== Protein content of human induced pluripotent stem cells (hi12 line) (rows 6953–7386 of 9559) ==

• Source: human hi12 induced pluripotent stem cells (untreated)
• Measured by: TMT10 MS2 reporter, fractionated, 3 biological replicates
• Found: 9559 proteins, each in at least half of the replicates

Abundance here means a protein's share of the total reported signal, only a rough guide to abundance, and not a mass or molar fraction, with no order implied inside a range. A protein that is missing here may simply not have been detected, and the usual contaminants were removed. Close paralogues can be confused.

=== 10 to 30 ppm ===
• ABCB8 (Mitochondrial potassium channel ATP-binding subunit)
• ABHD6 (Monoacylglycerol lipase ABHD6)
• ABITRAM (Protein Abitram)
• ACADL (Long-chain specific acyl-CoA dehydrogenase, mitochondrial)
• ACBD7 (Acyl-CoA-binding domain-containing protein 7)
• ACP6 (Lysophosphatidic acid phosphatase type 6)
• ACTA2 (Actin, aortic smooth muscle)
• ADCY2 (Adenylate cyclase type 2)
• ADCY9 (Adenylate cyclase type 9)
• ADGRL1 (Adhesion G protein-coupled receptor L1)
• ADGRV1 (Adhesion G-protein coupled receptor V1)
• ADPRH (ADP-ribosylhydrolase ARH1)
• ALDH1L2 (Mitochondrial 10-formyltetrahydrofolate dehydrogenase)
• ALG8 (Dolichyl pyrophosphate Glc1Man9GlcNAc2 alpha-1,3-glucosyltransferase)
• AMOTL1 (Angiomotin-like protein 1)
• AMOTL2 (Angiomotin-like protein 2)
• ANKRD10 (Ankyrin repeat domain-containing protein 10)
• AP1AR (AP-1 complex-associated regulatory protein)
• APBB2 (Amyloid beta precursor protein binding family B member 2)
• APH1A (Gamma-secretase subunit APH-1A)
• ARHGAP27 (Rho GTPase-activating protein 27)
• ARHGAP44 (Rho GTPase-activating protein 44)
• ARHGEF39 (Rho guanine nucleotide exchange factor 39)
• ARL4C (ADP-ribosylation factor-like protein 4C)
• ASB3 (Ankyrin repeat and SOCS box protein 3)
• ASB6 (Ankyrin repeat and SOCS box protein 6)
• ASF1B (Histone chaperone ASF1B)
• ASXL2 (Putative Polycomb group protein ASXL2)
• ATP1B2 (Sodium/potassium-transporting ATPase subunit beta-2)
• ATP9B (Probable phospholipid-transporting ATPase IIB)
• ATXN7L3B (Ataxin-7-like protein 3B)
• B3GNT2 (N-acetyllactosaminide beta-1,3-N-acetylglucosaminyltransferase 2)
• B4GAT1 (Beta-1,4-glucuronyltransferase 1)
• BAP1 (Ubiquitin carboxyl-terminal hydrolase BAP1)
• BBS4 (BBSome complex member BBS4)
• BCL2L1 (Bcl-2-like protein 1)
• BLOC1S3 (Biogenesis of lysosome-related organelles complex 1 subunit 3)
• BLOC1S6 (Biogenesis of lysosome-related organelles complex 1 subunit 6)
• BMI1 (Polycomb complex protein BMI-1)
• BOK (Bcl-2-related ovarian killer protein)
• BOLA1 (BolA-like protein 1)
• BORCS6 (BLOC-1-related complex subunit 6)
• BRDT (Bromodomain testis-specific protein)
• BRF1 (Transcription factor IIIB 90 kDa subunit)
• BST1 (ADP-ribosyl cyclase/cyclic ADP-ribose hydrolase 2)
• BTBD1 (BTB/POZ domain-containing protein 1)
• BTBD10 (BTB/POZ domain-containing protein 10)
• BTN2A1 (Butyrophilin subfamily 2 member A1)
• C15orf39 (Uncharacterized protein C15orf39)
• C15orf40 (UPF0235 protein C15orf40)
• C1orf226 (Uncharacterized protein C1orf226)
• C1orf50 (Uncharacterized protein C1orf50)
• C1orf52 (UPF0690 protein C1orf52)
• C2CD4C (C2 calcium-dependent domain-containing protein 4C)
• C8orf88 (Uncharacterized protein C8orf88)
• CARD10 (Caspase recruitment domain-containing protein 10)
• CARD19 (Caspase recruitment domain-containing protein 19)
• CASP7 (Caspase-7)
• CAVIN3 (Caveolae-associated protein 3)
• CBLC (E3 ubiquitin-protein ligase CBL-C)
• CCDC8 (Coiled-coil domain-containing protein 8)
• CCP110 (Centriolar coiled-coil protein of 110 kDa)
• CDA (Cytidine deaminase)
• CDH13 (Cadherin-13)
• CDK11A (cyclin-dependent kinase)
• CDT1 (DNA replication factor Cdt1)
• CELSR2 (Cadherin EGF LAG seven-pass G-type receptor 2)
• CENATAC (Centrosomal AT-AC splicing factor)
• CENPT (Centromere protein T)
• CEP112 (Centrosomal protein of 112 kDa)
• CEP295 (Centrosomal protein of 295 kDa)
• CEP63 (Centrosomal protein of 63 kDa)
• CERS1 (Ceramide synthase 1)
• CERS4 (Ceramide synthase 4)
• CHCHD6 (MICOS complex subunit MIC25)
• CHGA (Chromogranin-A)
• CHRAC1 (Chromatin accessibility complex protein 1)
• CHST6/CHST5 (Carbohydrate sulfotransferase 6)
• CKS2 (Cyclin-dependent kinases regulatory subunit 2)
• CLDN10 (Claudin-10)
• CLK1 (Dual specificity protein kinase CLK1)
• CLUAP1 (Clusterin-associated protein 1)
• CNEP1R1 (Nuclear envelope phosphatase-regulatory subunit 1)
• CNNM4 (Metal transporter CNNM4)
• CNOT6 (CCR4-NOT transcription complex subunit 6)
• CNPY4 (Protein canopy homolog 4)
• COL2A1 (Collagen alpha-1(II) chain)
• COMMD2 (COMM domain-containing protein 2)
• COX14 (Cytochrome c oxidase assembly protein COX14)
• COX19 (Cytochrome c oxidase assembly protein COX19)
• CRIP2 (Cysteine-rich protein 2)
• CRTC2 (CREB-regulated transcription coactivator 2)
• CST3 (Cystatin-C)
• CTC1 (CST complex subunit CTC1)
• CXCL12 (Stromal cell-derived factor 1)
• CXCL14 (C-X-C motif chemokine 14)
• CXorf38 (Uncharacterized protein CXorf38)
• CYGB (Cytoglobin)
• CYP2U1 (Cytochrome P450 2U1)
• DCAF5 (DDB1- and CUL4-associated factor 5)
• DCUN1D4 (DCN1-like protein 4)
• DCX (Neuronal migration protein doublecortin)
• DEFA3/DEFA1 (Neutrophil defensin 3)
• DENND2B (DENN domain-containing protein 2B)
• DENND5A (DENN domain-containing protein 5A)
• DESI1 (Desumoylating isopeptidase 1)
• DESI2 (Deubiquitinase DESI2)
• DGCR2 (Integral membrane protein DGCR2/IDD)
• DHX32 (Putative pre-mRNA-splicing factor ATP-dependent RNA helicase DHX32)
• DIP2C (Disco-interacting protein 2 homolog C)
• DOCK2 (Dedicator of cytokinesis protein 2)
• DPP4 (Dipeptidyl peptidase 4)
• DSTYK (Dual serine/threonine and tyrosine protein kinase)
• DTNBP1 (Dysbindin)
• DUSP16 (Dual specificity protein phosphatase 16)
• DVL1/DVL1P1 (Segment polarity protein dishevelled homolog DVL-1)
• EDNRB (Endothelin receptor type B)
• EEF1AKMT1 (EEF1A lysine methyltransferase 1)
• EGLN1 (Egl nine homolog 1)
• ENPP4 (Bis(5'-adenosyl)-triphosphatase ENPP4)
• ENPP5 (Ectonucleotide pyrophosphatase/phosphodiesterase family member 5)
• EPHA4 (Ephrin type-A receptor 4)
• ERCC6 (DNA excision repair protein ERCC-6)
• ERICH5 (Glutamate-rich protein 5)
• ERO1B (ERO1-like protein beta)
• ERVMER34-1 (Endogenous retroviral envelope protein HEMO)
• ESCO2 (N-acetyltransferase ESCO2)
• ETS1 (Protein C-ets-1)
• ETV3 (ETS translocation variant 3)
• EURL (Protein EURL homolog)
• FADD (FAS-associated death domain protein)
• FADS3 (Fatty acid desaturase 3)
• FAM117A (Protein FAM117A)
• FAM120C (Constitutive coactivator of PPAR-gamma-like protein 2)
• FAM168A (Protein FAM168A)
• FANCB (Fanconi anemia group B protein)
• FANCE (Fanconi anemia group E protein)
• FANCL (E3 ubiquitin-protein ligase FANCL)
• FBRSL1 (Fibrosin-1-like protein)
• FBXL12 (F-box/LRR-repeat protein 12)
• FBXW8 (F-box/WD repeat-containing protein 8)
• FEZ2 (Fasciculation and elongation protein zeta-2)
• FGGY (FGGY carbohydrate kinase domain-containing protein)
• FXN (Frataxin, mitochondrial)
• GABRA3 (Gamma-aminobutyric acid receptor subunit alpha-3)
• GALNT6 (Polypeptide N-acetylgalactosaminyltransferase 6)
• GAMT (Guanidinoacetate N-methyltransferase)
• GCHFR (GTP cyclohydrolase 1 feedback regulatory protein)
• GCNT2 (N-acetyllactosaminide beta-1,6-N-acetylglucosaminyl-transferase)
• GID4 (Glucose-induced degradation protein 4 homolog)
• GJC1 (Gap junction gamma-1 protein)
• GLI3 (Transcriptional activator GLI3)
• GNG4 (Guanine nucleotide-binding protein G(I)/G(S)/G(O) subunit gamma-4)
• GNPDA2 (Glucosamine-6-phosphate deaminase 2)
• GPANK1 (G patch domain and ankyrin repeat-containing protein 1)
• GPATCH11 (G patch domain-containing protein 11)
• GPR108 (Protein GPR108)
• GRAMD4 (GRAM domain-containing protein 4)
• GSTM3 (Glutathione S-transferase Mu 3)
• GTF3A (Transcription factor IIIA)
• HDAC8 (Histone deacetylase 8)
• HDDC3 (Guanosine-3',5'-bis(diphosphate) 3'-pyrophosphohydrolase MESH1)
• HEXIM2 (Protein HEXIM2)
• HINFP (Histone H4 transcription factor)
• HINT3 (Adenosine 5'-monophosphoramidase HINT3)
• HLA-DRA/HLA-DQA2 (HLA class II histocompatibility antigen, DR alpha chain)
• HOMER2 (Homer protein homolog 2)
• HROB (Homologous recombination OB-fold protein)
• HSF2 (Heat shock factor protein 2)
• HSPA12A (Heat shock 70 kDa protein 12A)
• HTD2 (Hydroxyacyl-thioester dehydratase type 2, mitochondrial)
• HTRA2 (Serine protease HTRA2, mitochondrial)
• HYI (Putative hydroxypyruvate isomerase)
• ICAM5 (Intercellular adhesion molecule 5)
• IFT25 (Intraflagellar transport protein 25 homolog)
• IGFBP3 (Insulin-like growth factor-binding protein 3)
• INIP (SOSS complex subunit C)
• IQCG (Dynein regulatory complex protein 9)
• IRAK1 (Interleukin-1 receptor-associated kinase 1)
• ITFG2 (KICSTOR complex protein ITFG2)
• ITPR1 (Inositol 1,4,5-trisphosphate-gated calcium channel ITPR1)
• KCT2 (Keratinocyte-associated transmembrane protein 2)
• KCTD1 (Potassium channel tetramerization domain containing 1)
• KDF1 (Keratinocyte differentiation factor 1)
• KIAA0753 (Protein moonraker)
• KIAA1755 (Uncharacterized protein KIAA1755)
• KLHL3 (Kelch-like protein 3)
• KLHL36 (Kelch-like protein 36)
• KRIT1 (Krev interaction trapped protein 1)
• LAMP2 (Lysosome-associated membrane glycoprotein 2)
• LATS1 (Serine/threonine-protein kinase LATS1)
• LDAF1 (Lipid droplet assembly factor 1)
• LDB2 (LIM domain-binding protein 2)
• LENG1 (Leukocyte receptor cluster member 1)
• LIAS (Lipoyl synthase, mitochondrial)
• LIN37 (Protein lin-37 homolog)
• LNX2 (Ligand of Numb protein X 2)
• LOX (Protein-lysine 6-oxidase)
• LRCH2 (Leucine-rich repeat and calponin homology domain-containing protein 2)
• LRR1 (Leucine-rich repeat protein 1)
• LRRC14 (Leucine-rich repeat-containing protein 14)
• LSM7 (U6 snRNA-associated Sm-like protein LSm7)
• LZTR1 (Leucine-zipper-like transcriptional regulator 1)
• MAD2L1BP (MAD2L1-binding protein)
• MANBAL (Protein MANBAL)
• MAPK12 (Mitogen-activated protein kinase 12)
• MAPRE3 (Microtubule-associated protein RP/EB family member 3)
• MARF1 (Meiosis regulator and mRNA stability factor 1)
• MARK4 (MAP/microtubule affinity-regulating kinase 4)
• MARVELD3 (MARVEL domain-containing protein 3)
• MBOAT1 (Membrane-bound glycerophospholipid O-acyltransferase 1)
• MBP (Myelin basic protein)
• MBTPS1 (Membrane-bound transcription factor site-1 protease)
• MED17 (Mediator of RNA polymerase II transcription subunit 17)
• MED19 (Mediator of RNA polymerase II transcription subunit 19)
• MED26 (Mediator of RNA polymerase II transcription subunit 26)
• MEGF10 (Multiple epidermal growth factor-like domains protein 10)
• MEGF8 (Multiple epidermal growth factor-like domains protein 8)
• MEST (Mesoderm-specific transcript homolog protein)
• MEX3D (RNA-binding protein MEX3D)
• MFHAS1 (Malignant fibrous histiocytoma-amplified sequence 1)
• MIEF2 (Mitochondrial dynamics protein MID49)
• MIEN1 (Migration and invasion enhancer 1)
• MIER2 (Mesoderm induction early response protein 2)
• MITD1 (MIT domain-containing protein 1)
• MMAB (Corrinoid adenosyltransferase MMAB)
• MMP25 (Matrix metalloproteinase-25)
• MNT (Max-binding protein MNT)
• MOCOS (Molybdenum cofactor sulfurase)
• MPC2 (Mitochondrial pyruvate carrier 2)
• MPND (MPN domain-containing protein)
• MROH1 (Maestro heat-like repeat-containing protein family member 1)
• MRPL55 (Large ribosomal subunit protein mL55)
• MSL2 (E3 ubiquitin-protein ligase MSL2)
• MSL3B (MSL complex subunit 3B)
• MTG2 (Mitochondrial ribosome-associated GTPase 2)
• MUTYH (Adenine DNA glycosylase)
• MVB12A (Multivesicular body subunit 12A)
• MYBL2 (Myb-related protein B)
• MYNN (Myoneurin)
• MYO1F (Unconventional myosin-If)
• MYO7A (Unconventional myosin-VIIa)
• N4BP2L2 (NEDD4-binding protein 2-like 2)
• NACAD (NAC-alpha domain-containing protein 1)
• NAT14 (Probable N-acetyltransferase 14)
• NBEAL1 (Neurobeachin-like protein 1)
• NBR1 (Next to BRCA1 gene 1 protein)
• NDOR1 (NADPH-dependent diflavin oxidoreductase 1)
• NDRG1 (Protein NDRG1)
• NDUFB1 (NADH dehydrogenase [ubiquinone] 1 beta subcomplex subunit 1)
• NDUFC1 (NADH dehydrogenase [ubiquinone] 1 subunit C1, mitochondrial)
• NEBL (Nebulette)
• NEK6 (Serine/threonine-protein kinase Nek6)
• NIPAL1 (Magnesium transporter NIPA3)
• ODAD2 (Outer dynein arm-docking complex subunit 2)
• OSBPL6 (Oxysterol-binding protein-related protein 6)
• OTULINL (Inactive ubiquitin thioesterase OTULINL)
• OVCA2 (Esterase OVCA2)
• PABIR1 (PPP2R1A-PPP2R2A-interacting phosphatase regulator 1)
• PACS2 (Phosphofurin acidic cluster sorting protein 2)
• PAFAH2 (Platelet-activating factor acetylhydrolase 2, cytoplasmic)
• PAGR1 (PAXIP1-associated glutamate-rich protein 1)
• PAMR1 (Inactive serine protease PAMR1)
• PCDH18 (Protocadherin-18)
• PCDHA10 (Protocadherin alpha-10)
• PCDHB16 (Protocadherin beta-16)
• PCDHGA10/PCDHGA5/PCDHGA2/… (Protocadherin gamma-A10)
• PDSS1 (All trans-polyprenyl-diphosphate synthase PDSS1)
• PDZRN3 (E3 ubiquitin-protein ligase PDZRN3)
• PHETA1 (Sesquipedalian-1)
• PIGG (GPI ethanolamine phosphate transferase 2, catalytic subunit)
• PIP4P2 (Type 2 phosphatidylinositol 4,5-bisphosphate 4-phosphatase)
• PKN3 (Serine/threonine-protein kinase N3)
• PLAU (Urokinase-type plasminogen activator)
• PNPLA2 (Patatin-like phospholipase domain-containing protein 2)
• POC5 (Centrosomal protein POC5)
• POLM (DNA-directed DNA/RNA polymerase mu)
• POLQ (DNA polymerase theta)
• POLR3H (DNA-directed RNA polymerase III subunit RPC8)
• POP5 (Ribonuclease P/MRP protein subunit POP5)
• PPM1J (Protein phosphatase 1J)
• PPM1L (Protein phosphatase 1L)
• PPP4R4 (Serine/threonine-protein phosphatase 4 regulatory subunit 4)
• PPRC1 (Peroxisome proliferator-activated receptor gamma coactivator-related protein 1)
• PRAF2 (PRA1 family protein 2)
• PRSS23 (Serine protease 23)
• PRTG (Protogenin)
• PSMG3 (Proteasome assembly chaperone 3)
• PTEN (Phosphatidylinositol 3,4,5-trisphosphate 3-phosphatase and dual-specificity protein phosphatase PTEN)
• PWWP3A (PWWP domain-containing DNA repair factor 3A)
• RAB32 (Ras-related protein Rab-32)
• RAB38 (Ras-related protein Rab-38)
• RALB (Ras-related protein Ral-B)
• RAP1GAP (Rap1 GTPase-activating protein 1)
• RAP2A (Ras-related protein Rap-2a)
• RARRES2 (Retinoic acid receptor responder protein 2)
• RASSF3 (Ras association domain-containing protein 3)
• RASSF7 (Ras association domain-containing protein 7)
• REEP2 (Receptor expression-enhancing protein 2)
• RFX3 (Transcription factor RFX3)
• RFX5 (DNA-binding protein RFX5)
• RFX7 (DNA-binding protein RFX7)
• RGP1 (RAB6A-GEF complex partner protein 2)
• RIMS2 (Regulating synaptic membrane exocytosis protein 2)
• RIPOR2 (Rho family-interacting cell polarization regulator 2)
• RLIM (E3 ubiquitin-protein ligase RLIM)
• RMI2 (RecQ-mediated genome instability protein 2)
• RNF121/RNF175 (E3 ubiquitin ligase RNF121)
• RNF141 (RING finger protein 141)
• RNF7 (RING-box protein 2)
• ROR2 (Tyrosine-protein kinase transmembrane receptor ROR2)
• RP9 (Retinitis pigmentosa 9 protein)
• RTKN2 (Rhotekin-2)
• RTL8A/RTL8C/RTL8B (Retrotransposon Gag-like protein 8A)
• RUNDC1 (RUN domain-containing protein 1)
• RXRA/RXRG (Retinoic acid receptor RXR-alpha)
• S100PBP (S100P-binding protein)
• SCHIP1/IQCJ-SCHIP1 (Schwannomin-interacting protein 1)
• SDCCAG8 (Serologically defined colon cancer antigen 8)
• SEC61G (Protein transport protein Sec61 subunit gamma)
• SEMA5B (Semaphorin-5B)
• SENP8 (Sentrin-specific protease 8)
• SERGEF (Secretion-regulating guanine nucleotide exchange factor)
• SERPINB8 (Serpin B8)
• SERPINF1 (Pigment epithelium-derived factor)
• SESN2 (Sestrin-2)
• SETD1B (Histone-lysine N-methyltransferase SETD1B)
• SF3B5 (Splicing factor 3B subunit 5)
• SFXN2 (Sideroflexin-2)
• SFXN4 (Sideroflexin-4)
• SIK2 (Serine/threonine-protein kinase SIK2)
• SIKE1 (Suppressor of IKBKE 1)
• SLC11A2 (Natural resistance-associated macrophage protein 2)
• SLC16A3 (Monocarboxylate transporter 4)
• SLC26A2 (Sulfate transporter)
• SLC29A2 (Equilibrative nucleoside transporter 2)
• SLC30A5 (Proton-coupled zinc antiporter SLC30A5)
• SLC35F2 (Solute carrier family 35 member F2)
• SLC7A2 (Cationic amino acid transporter 2)
• SMURF2 (E3 ubiquitin-protein ligase SMURF2)
• SNX16 (Sorting nexin-16)
• SNX19 (Sorting nexin-19)
• SOCS2 (Suppressor of cytokine signaling 2)
• SP2 (Transcription factor Sp2)
• SPIDR (DNA repair-scaffolding protein)
• SPIRE1 (Protein spire homolog 1)
• SPNS1 (Protein spinster homolog 1)
• SPPL2A (Signal peptide peptidase-like 2A)
• SPRYD7 (SPRY domain-containing protein 7)
• STAP2 (Signal-transducing adaptor protein 2)
• STARD10 (START domain-containing protein 10)
• STARD3 (StAR-related lipid transfer protein 3)
• STMN3 (Stathmin-3)
• STRADA (STE20-related kinase adapter protein alpha)
• STS (Steryl-sulfatase)
• STX10 (Syntaxin-10)
• SUPT20H (Transcription factor SPT20 homolog)
• SUPT7L (STAGA complex 65 subunit gamma)
• SWT1 (Transcriptional protein SWT1)
• SYTL2 (Synaptotagmin-like protein 2)
• TAF11 (Transcription initiation factor TFIID subunit 11)
• TAF1A (TATA box-binding protein-associated factor RNA polymerase I subunit A)
• TANC2 (Protein TANC2)
• TAPBP (Tapasin)
• TARBP1 (tRNA (guanosine(18)-2'-O)-methyltransferase TARBP1)
• TCEANC2 (Transcription elongation factor A N-terminal and central domain-containing protein 2)
• TCN2 (Transcobalamin-2)
• TCTN3 (Tectonic-3)
• TEAD4 (Transcriptional enhancer factor TEF-3)
• TGFB1 (Transforming growth factor beta-1 proprotein)
• THBS2 (Thrombospondin-2)
• THBS4 (Thrombospondin-4)
• THTPA (Thiamine-triphosphatase)
• TIMM8B (Mitochondrial import inner membrane translocase subunit Tim8 B)
• TINF2 (TERF1-interacting nuclear factor 2)
• TLE4 (Transducin-like enhancer protein 4)
• TM2D3 (TM2 domain-containing protein 3)
• TMCC3 (Transmembrane and coiled-coil domain protein 3)
• TMEM161A (Transmembrane protein 161A)
• TMEM177 (Transmembrane protein 177)
• TMEM38B (Trimeric intracellular cation channel type B)
• TMEM39A (Transmembrane protein 39A)
• TMPPE (Transmembrane protein with metallophosphoesterase domain)
• TNFAIP8 (Tumor necrosis factor alpha-induced protein 8)
• TNFRSF10A (Tumor necrosis factor receptor superfamily member 10A)
• TOMM6 (Mitochondrial import receptor subunit TOM6 homolog)
• TPST2 (Protein-tyrosine sulfotransferase 2)
• TRAM2 (Translocating chain-associated membrane protein 2)
• TRAPPC2B/TRAPPC2 (Trafficking protein particle complex subunit 2B)
• TRIM45 (E3 ubiquitin-protein ligase TRIM45)
• TRMT12 (tRNA wybutosine-synthesizing protein 2 homolog)
• TRO (Trophinin)
• TRPC6 (Short transient receptor potential channel 6)
• TSEN15 (tRNA-splicing endonuclease subunit Sen15)
• TTC7B (Tetratricopeptide repeat protein 7B)
• TUSC3 (Dolichyl-diphosphooligosaccharide--protein glycosyltransferase subunit TUSC3)
• TYSND1 (Peroxisomal leader peptide-processing protease)
• UBE2J2 (Ubiquitin-conjugating enzyme E2 J2)
• UBL3 (Ubiquitin-like protein 3)
• ULK3 (Serine/threonine-protein kinase ULK3)
• UQCC3 (Ubiquinol-cytochrome-c reductase complex assembly factor 3)
• USF1 (Upstream stimulatory factor 1)
• USP38 (Ubiquitin carboxyl-terminal hydrolase 38)
• VASN (Vasorin)
• WDR53 (WD repeat-containing protein 53)
• WHR1 (Winged helix repair factor 1)
• WIPI1 (WD repeat domain phosphoinositide-interacting protein 1)
• WRAP73 (WD repeat-containing protein WRAP73)
• YAE1 (Protein YAE1 homolog)
• ZBTB7B (Zinc finger and BTB domain-containing protein 7B)
• ZDHHC7 (Palmitoyltransferase ZDHHC7)
• ZER1 (Protein zer-1 homolog)
• ZFHX2 (Zinc finger homeobox protein 2)
• ZFP82 (Zinc finger protein 82 homolog)
• ZFTRAF1 (Zinc finger TRAF-type-containing protein 1)
• ZKSCAN4 (Zinc finger protein with KRAB and SCAN domains 4)
• ZNF134 (Zinc finger protein 134)
• ZNF184 (Zinc finger protein 184)
• ZNF248 (Zinc finger protein 248)
• ZNF33B (Zinc finger protein 33B)
• ZNF407 (Zinc finger protein 407)
• ZNF445 (Zinc finger protein 445)
• ZNF496 (Zinc finger protein 496)
• ZNF544 (Zinc finger protein 544)
• ZNF551 (Zinc finger protein 551)
• ZNF581 (Zinc finger protein 581)
• ZNF613 (Zinc finger protein 613)
• ZNF639 (Zinc finger protein 639)
• ZNF670 (Zinc finger protein 670)
• ZNF691 (Zinc finger protein 691)
• ZNF696 (Zinc finger protein 696)
• ZNF701 (Zinc finger protein 701)
• ZNHIT2 (Zinc finger HIT domain-containing protein 2)
• ZXDC (Zinc finger protein ZXDC)